**Serine/threonine-protein kinase pelle (pll) in Drosophila melanogaster**

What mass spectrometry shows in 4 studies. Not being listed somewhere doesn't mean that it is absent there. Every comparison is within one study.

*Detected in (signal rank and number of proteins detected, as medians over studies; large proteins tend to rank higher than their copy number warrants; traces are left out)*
preblastoderm embryo extract — #1300 of 2500 (1 study)
S2R+ cells — #2400 of 4200 (1 study)
prepupa — #3100 of 6900 (1 study)
larva — #3200 of 5000 (1 study)

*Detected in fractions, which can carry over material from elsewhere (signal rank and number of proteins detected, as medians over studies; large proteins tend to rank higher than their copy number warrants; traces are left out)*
S2 cells, lipid droplets — #1200 of 4100 (1 study)